## RCC1L RCC1 like, Chlorocebus sabaeus

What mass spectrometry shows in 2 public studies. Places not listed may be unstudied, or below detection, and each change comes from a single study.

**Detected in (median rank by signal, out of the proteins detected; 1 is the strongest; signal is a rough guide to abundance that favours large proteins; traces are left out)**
- Vero E6 cells; rank 3700 of 6100 (1 study)
- Vero E6 cells (Chlorocebus sabaeus with Severe acute respiratory syndrome coronavirus 2); rank 3800 of 6100 (1 study)
- COS-7 cells; rank 4800 of 7900 (1 study)